Protein phosphatase 1 regulatory subunit 3A (PPP1R3A), Sus scrofa

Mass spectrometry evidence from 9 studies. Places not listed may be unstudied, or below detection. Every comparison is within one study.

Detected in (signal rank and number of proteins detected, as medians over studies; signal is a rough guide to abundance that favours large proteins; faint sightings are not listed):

skeletal muscle | no. 63 of 780 (1 study)
fermented sausage (Sus scrofa with Lactococcus lactis) | no. 280 of 1900 (1 study)
longissimus dorsi muscle | no. 860 of 5100 (1 study)
skeletal muscle | no. 680 of 1900 (2 studies, 230 to 1100)
right ventricle | no. 1200 of 5000 (1 study)
left ventricle | no. 1300 of 5000 (1 study)
right atrium | no. 1600 of 5200 (1 study)
left atrium | no. 1700 of 5200 (1 study)
vocal fold | no. 1000 of 1600 (1 study)
heart left ventricle | no. 1900 of 3500 (1 study)

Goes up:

6 months vs 0 months old, large-body Lijiang pigs, in longissimus dorsi muscle of large-body Lijiang pigs: 3.6× (n=3)
6 months vs 0 months old, small-body Lijiang pigs, in longissimus dorsi muscle of small-body Lijiang pigs: 3.1× (n=3)
storage at 10 C for 72 hours vs fresh, in exudate from pork longissimus lumborum muscle, peptides below 10 kDa: 3.5× (n=3)